LRRC39 – Leucine-rich repeat-containing protein 39 in Homo sapiens

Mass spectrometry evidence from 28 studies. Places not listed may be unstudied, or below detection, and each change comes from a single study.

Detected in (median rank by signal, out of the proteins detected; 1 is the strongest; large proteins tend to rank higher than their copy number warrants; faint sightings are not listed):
- skeletal muscle fibers: #1000 of 2000 (6 studies, 660 to 1400)
- skeletal muscle: #1100 of 2600 (10 studies, middle half 960 to 1200)
- interventricular septum: #2200 of 5400 (1 study)
- cardiac organoids: #2600 of 6600 (1 study)
- soleus muscle: #2200 of 4700 (2 studies, 930 to 3500)
- left ventricle: #2900 of 6200 (3 studies, 2600 to 3200)
- heart: #2900 of 4200 (1 study)
- right atrium: #3400 of 5300 (1 study)
- myocardium: #3800 of 6000 (1 study)

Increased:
- iPSC 201B7 vs parental dermal fibroblasts — human induced pluripotent stem cells 201B7 vs human dermal fibroblasts HDF1388 in culture — quantified only in iPSC (n=3)
- day 60 vs day 5 of maturation, cTnC D65A mutant — human iPSC-derived cardiomyocytes — quantified only in D65A day 60 flat (n=3)
- IGF1 supplementation vs none, day 10 of differentiation — primary human myotubes differentiated in culture from skeletal muscle myoblasts in serum-free medium — quantified only in +IGF1 day 10 (n=4)
- day 10 vs day 1 of differentiation, with IGF1 — primary human myotubes differentiated in culture from skeletal muscle myoblasts in serum-free medium — quantified only in +IGF1 day 10 (n=4)

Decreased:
- IGF1 supplementation vs none, day 8 of differentiation — primary human myotubes differentiated in culture from skeletal muscle myoblasts in serum-free medium — 37-fold (n=4)

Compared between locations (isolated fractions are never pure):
- type II vs type I fibers, before training — Homo sapiens skeletal muscle — 2.2-fold lower (n=12)
- type II vs type I fibers, before training — Homo sapiens skeletal muscle — 2.1-fold lower (n=12)
- fast-twitch vs slow-twitch fibers, before training — Homo sapiens skeletal muscle fibers — 1.7-fold lower (n=5)